Endothelial cell-selective adhesion molecule (ESAM), Homo sapiens

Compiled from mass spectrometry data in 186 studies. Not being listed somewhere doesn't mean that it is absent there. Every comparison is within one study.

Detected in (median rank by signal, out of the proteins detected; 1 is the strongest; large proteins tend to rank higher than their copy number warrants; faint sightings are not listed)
platelets — rank 460 of 3100 (7 studies, 230 to 640)
iPSC-derived endothelial cells — rank 740 of 6700 (1 study)
HEL cells — rank 730 of 5500 (1 study)
endothelial colony forming cells — rank 900 of 8300 (1 study)
urine — rank 360 of 1300 (10 studies, middle half 200 to 530)
blood platelets — rank 510 of 2600 (4 studies, 400 to 1000)
cardiac endothelial cells — rank 930 of 8400 (1 study)
kidney endothelial cells — rank 960 of 8500 (1 study)
amniotic fluid — rank 450 of 1700 (2 studies, 410 to 500)
lung endothelial cells — rank 1000 of 8500 (1 study)
brain endothelial cells — rank 1000 of 8500 (1 study)
HUVEC — rank 940 of 6500 (5 studies, 610 to 4900)
cerebral thrombus — rank 270 of 530 (1 study)
blood outgrowth endothelial cells — rank 1100 of 8300 (1 study)
thrombus — rank 440 of 1200 (1 study)
occipital artery — rank 830 of 4200 (1 study)
chorionic villus — rank 330 of 680 (1 study)
aortic endothelial cells — rank 1000 of 6100 (2 studies, 970 to 1100)
brain microvascular endothelial cells — rank 1100 of 6500 (2 studies, 940 to 1300)
myocardium — rank 1100 of 6000 (1 study)
liver endothelial cells — rank 1400 of 8400 (1 study)
ovarian tumor — rank 1500 of 8900 (1 study)
liver sinusoidal endothelial cells — rank 1400 of 6800 (1 study)
HEL92.1.7 cells — rank 1300 of 5800 (1 study)
temporal artery — rank 1200 of 4200 (1 study)
peripheral blood mononuclear cells — rank 1500 of 6300 (3 studies, 1100 to 2700)
blood — rank 1100 of 3400 (1 study)
placenta — rank 980 of 2500 (1 study)
umbilical vein endothelial cells — rank 1600 of 5600 (4 studies, 720 to 2400)
placental villi — rank 1200 of 3200 (1 study)
cerebrospinal fluid — rank 750 of 1200 (7 studies, 420 to 1000)
thoracic aorta — rank 1900 of 6800 (1 study)
subcutaneous adipose tissue — rank 1600 of 4800 (2 studies, 1300 to 1900)
EA.hy926 cells — rank 2100 of 7900 (2 studies)
lung microvascular endothelial cells — rank 1700 of 4600 (1 study)
spleen — rank 1400 of 3200 (1 study)
bronchoalveolar lavage fluid — rank 1100 of 1800 (1 study)
MEG-01 cells — rank 2200 of 7300 (2 studies, 1600 to 2700)
dermal microvascular endothelial cells — rank 2100 of 6700 (2 studies)
coronary artery endothelial cells — rank 1800 of 4700 (3 studies, 1200 to 1900)
glomeruli — rank 1700 of 3800 (2 studies, 1100 to 2300)
placental villi (Homo sapiens with Zika virus) — rank 1600 of 3200 (1 study)
ECRF24 cells — rank 1600 of 3300 (1 study)
glomerulus — rank 1300 of 1900 (3 studies, 1300 to 2600)
HUVEC-CS cells — rank 2400 of 5900 (1 study)
left ventricle — rank 2300 of 5600 (4 studies, 1400 to 2900)
KG-1a cells — rank 2400 of 6000 (1 study)
left ventricle myocardium — rank 1800 of 2800 (1 study)
carotid atherosclerotic plaque — rank 2200 of 4400 (1 study)
lung — rank 2000 of 3400 (5 studies, 540 to 3900)
MFM223 and MDA-MB-231 cells — rank 2800 of 6900 (1 study)
lung adenocarcinoma cells — rank 2900 of 7100 (2 studies, 2800 to 3000)
pelvis — rank 2600 of 5400 (1 study)
MDA-MB-231 cells — rank 2400 of 4800 (18 studies, middle half 1700 to 3200)
skull — rank 2600 of 5100 (1 study)
femoral artery — rank 2200 of 3600 (1 study)
SU.86.86 cells — rank 3300 of 7900 (1 study)
endothelial cells — rank 2500 of 4300 (1 study)
breast — rank 3200 of 7300 (1 study)
vertebra — rank 2900 of 5700 (1 study)
interventricular septum — rank 2800 of 5400 (1 study)
SW1990 cells — rank 3200 of 7000 (1 study)
Kasumi-1 cells — rank 2600 of 4500 (1 study)
HCCLM3 cells — rank 3000 of 5800 (1 study)
dermal lymphatic endothelial cells — rank 2800 of 4600 (1 study)
heart — rank 2700 of 4200 (1 study)
heart left ventricle — rank 3400 of 6800 (2 studies, 3100 to 3800)
placenta barrier model — rank 3500 of 7000 (1 study)
kidney tubulointerstitium — rank 3500 of 6800 (1 study)
left atrium — rank 3100 of 5300 (1 study)
NALM-6 cells — rank 4000 of 8100 (1 study)
right atrium — rank 3200 of 5200 (2 studies, 3100 to 3300)
liver — rank 3700 of 6600 (4 studies, 3300 to 4100)
white matter — rank 4100 of 6900 (1 study)
kidney — rank 4100 of 6400 (1 study)
MM.1S cells — rank 4300 of 7000 (3 studies, 4300 to 5300)
HT-29 cells — rank 5100 of 9400 (2 studies, 3600 to 6500)
KBM-7 cells — rank 4600 of 7500 (1 study)
kidney cortex — rank 4200 of 6200 (1 study)
LM2 cells — rank 4800 of 7400 (1 study)
lentoid bodies — rank 5700 of 8700 (1 study)
head and neck squamous cell carcinoma tumor — rank 6200 of 9200 (1 study)
colorectal tumor — rank 6400 of 10000 (1 study)
MCF7 cells — rank 6000 of 8600 (1 study)

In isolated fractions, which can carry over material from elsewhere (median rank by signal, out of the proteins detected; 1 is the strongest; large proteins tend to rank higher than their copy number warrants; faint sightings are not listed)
MDA-MB-231 cells, cell surface — rank 42 of 450 (1 study)
TOM-1 cells, cell surface — rank 230 of 2300 (1 study)
SUP-B15 cells, cell surface — rank 260 of 2300 (1 study)
blood plasma, depleted of abundant proteins — rank 380 of 3000 (3 studies, 170 to 790)
B-ALL cell lines, cell surface — rank 190 of 750 (1 study)
MDA-MB-231 cells, mitochondria — rank 330 of 2100 (1 study)
EBV B lymphoblastoid cells, cell surface — rank 400 of 2700 (1 study)
MDA-MB-231 cells, extracellular vesicles — rank 300 of 1500 (2 studies, 200 to 400)
platelets, extracellular vesicles — rank 230 of 810 (1 study)
platelets, secretome — rank 360 of 1900 (1 study)
cerebral cortex, microvessels — rank 720 of 6100 (1 study)
BEL-1 cells, cell surface — rank 460 of 2300 (1 study)
blood plasma, extracellular vesicles — rank 510 of 2500 (3 studies, 180 to 520)
MM.1S cells, cell surface — rank 600 of 2900 (1 study)
RS4;11 cells, cell surface — rank 650 of 2600 (1 study)
glomerulus, cellular fraction — rank 640 of 2300 (1 study)
ARH-77 cells, cell surface — rank 720 of 2500 (1 study)
MDA-MB-231 cells, membranes — rank 1300 of 4300 (1 study)

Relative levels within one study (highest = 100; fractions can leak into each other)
HBMEC/ciB cells plasma membrane 100, HBMEC/ciB cells crude membranes 51, hCMEC/D3 cells plasma membrane 17, hCMEC/D3 cells crude membranes 10
HCC70 cells 100, SK-BR-3 cells 89, HCC1937 cells 46, LCC2 cells 34, down to BT-549 cells 19
MDA-MB-231 cells 100, HCC2157 cells 42, HCC1937 cells 24, MDA-MB-468 cells 20, down to SUM185PE cells 13
liver sinusoidal endothelial cells 100, Kupffer cells 28
TOM-1 cells cell surface 100, SUP-B15 cells cell surface 78, EBV B lymphoblastoid cells cell surface 49, BEL-1 cells cell surface 30, down to REH cells cell surface 1
HEL92.1.7 cells 100, KG-1a cells 38, SET-2 cells 9, Kasumi-1 cells 8, down to UT-7 cells 4
TMD5 cells 100, SUP-B15 cells 96, COG-LL-356h cells 89, CCRF-SB cells 64, down to A3 cells 6
SU.86.86 cells 100, COR-L24 cells 2
HUVEC 100, iPSC-derived endothelial cells 72
SW1990 cells 100, HPAC cells 40
fractions of MDA-MB-231 cells: motile vesicles 100, small extracellular vesicles 46, blebbisomes 40, large extracellular vesicles 23

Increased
EBV infection (7 days) vs uninfected, in primary B cells isolated from human peripheral blood and cultured: 2.2× (n=3)
EBV infection (14 days) vs uninfected, in primary B cells isolated from human peripheral blood and cultured: 2.7× (n=3)
EBV infection (28 days) vs uninfected, in primary B cells isolated from human peripheral blood and cultured: 4.5× (n=3)
1% O2 vs 20% O2 for 7 days, in primary human coronary artery endothelial cells cultured for 7 days: 2.5× (n=5)
STM METTL3 inhibitor vs DMSO, in cultured human cells: 1.5× (n=4)
induced hepatocytes vs iPSCs, both control, in induced hepatocytes differentiated from human iPSCs in culture vs human induced pluripotent stem cells: quantified only in iHep control (n=5)
iPSC-derived endothelial cells (day 21) vs undifferentiated iPSCs, in human iPSC-derived endothelial cells vs human induced pluripotent stem cells: quantified only in iEC (n=3)
imatinib-resistant K562IR vs imatinib-sensitive K562, in exosomes from human K562 chronic myeloid leukemia cells: quantified only in resistant (n=5)
day 18 vs day 14 of differentiation, in iPSC-derived human kidney organoids, cellular fraction: 11× (n=3)
CL1-5 cell line vs CL1-0 cell line, in membrane proteins from human lung adenocarcinoma cell lines: 2.7× (n=3)
PLXNB2 siRNA knockdown vs control siRNA, both as clusters, in human MDA-MB-231 breast cancer cells: 1.7× (n=3)
MDA-MB-231 triple-negative breast cancer cells vs non-tumorigenic MCF-10A cells, in human MDA-MB-231 breast cancer cells vs human MCF-10A breast epithelial cells: 7.4× (n=9)
compound T (48 h) vs DMSO, in human PC3 cells: 2.3× (n=3)
DOT1L inhibitor vs DMSO, in human SU-DHL-6 diffuse large B cell lymphoma cells: 1.7× (n=4)
EZH2 inhibitor vs DMSO, in human SU-DHL-6 diffuse large B cell lymphoma cells: 2.1× (n=4)
DOT1L inhibitor plus EZH2 inhibitor vs DMSO, in human SU-DHL-6 diffuse large B cell lymphoma cells: 3.3× (n=4)
hypoxia vs normoxia, both at pH 6.4, in human SW1222 colorectal cancer cells: 2× (n=3)
chloroquine vs untreated, in small extracellular vesicles from human triple-negative breast cancer cells: 1.3× (n=3)
1 mM glyoxal (48 h) vs untreated, in primary human umbilical vein endothelial cells (HUVEC) cultured in vitro: 1.6× (n=4)
laminar vs oscillatory shear stress, in human umbilical vein endothelial cells (HUVEC) cultured under flow or static conditions: 1.6× (n=4)
recipients 4 weeks after transplantation vs donors before transplantation, in urine of people in living kidney transplantation: 2.1× (n=23)
100 mM ethanol for 48 h vs untreated, in human VL-17A cells (HepG2 derivative overexpressing alcohol dehydrogenase and CYP2E1): 2.1× (n=5)

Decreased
adrenocortical tumour vs normal adrenal tissue, in adrenal gland tissue from children: 1.9× (n=32)
triple-negative breast tumor vs matched adjacent non-tumor tissue, in surgically resected breast tissue from patients with triple-negative breast cancer: 2.7× (n=9)
subarachnoid hemorrhage vs control, in cerebrospinal fluid from human patients: 2× (n=4)
idiopathic pulmonary fibrosis vs control, in lung tissue biopsies from adult patients: 2.1× (n=11)
lung tumor vs normal tumor-adjacent tissue, in lung tissue of non-small cell lung cancer patients: 4× (n=25)
squamous cell carcinoma vs adenocarcinoma, in early-stage non-small cell lung cancer tumours: 1.3× (n=32)
palbociclib (7 days) vs DMSO, in serum-free culture medium of human MDA-MB-231 breast cancer cells: 1.6× (n=3)

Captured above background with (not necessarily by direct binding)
mEGFP-SEC22B pull-down vs mEGFP alone pull-down, in GFP-Trap pull-downs from lentivirally transduced human HUVECs: quantified only in SEC22B-GFP (n=3)

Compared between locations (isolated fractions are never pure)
late vs early endosomes, infected without amphotericin B, in Homo sapiens A549 cells: 1.5× lower (n=3)
primary adipocytes vs stromal vascular fraction, in Homo sapiens: 12× lower (n=7)
density fraction 7 (mitochondria-enriched EVs) vs fraction 4 (endo-lysosomal-enriched EVs), in extracellular vesicles isolated by density gradient from postmortem brain tissue of individuals with Alzheimer's disease: 1.9× lower (n=8)
density fraction 8 vs fraction 1, in extracellular vesicles isolated by density gradient from postmortem brain tissue of individuals with Alzheimer's disease: 6.9× lower (n=5)
isolated cerebral vessels vs bulk cortical tissue, in cortical brain tissue of healthy adult humans: 43× higher (n=4)
plasma membrane vs crude membrane in HBMEC/ciB cells, in Homo sapiens HBMEC/ciB cells: 1.9× higher (n=3)
HBMEC/ciB vs hCMEC/D3 plasma membrane, in Homo sapiens plasma membrane: 5.8× higher (n=3)
plasma membrane vs crude membrane in hCMEC/D3 cells, in Homo sapiens hCMEC/D3 cells: 1.7× higher (n=3)
immortalized HCMEC/D3 cells vs primary HBMVEC, in Homo sapiens: 13× lower (n=3)
HUVECs vs iPSCs, in Homo sapiens: quantified only in HUVEC (n=3)
MoVes vs small EVs, in extracellular vesicles from human MDA-MB-231 breast cancer cells: 2.2× higher (n=3)

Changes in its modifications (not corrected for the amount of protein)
S315 phosphorylation (Q96AP7): 10% serum (10 min) vs untreated, in human ML-1 cells: 12× lower (n=4)
S336 phosphorylation (Q96AP7): 10% serum (10 min) vs untreated, in human ML-1 cells: 6.8× lower (n=4)
S359 phosphorylation (Q96AP7): CRP-XL (10 µg/ml, 5 min) vs resting, in washed blood platelets from healthy adult volunteers: 1.8× higher (n=5)
S359 phosphorylation (Q96AP7): z-VAD-FMK added to carfilzomib vs carfilzomib alone, in human MM.1S multiple myeloma cells: 1.8× higher (n=3)
S359 phosphorylation (Q96AP7): vvDD-IL2 vaccinia virus infection vs mock, in human PANC-1 pancreatic carcinoma cells: 1.3× higher (n=4)
S388 phosphorylation (Q96AP7): CRP-XL (10 µg/ml, 5 min) vs resting, in washed blood platelets from healthy adult volunteers: 1.6× higher (n=5)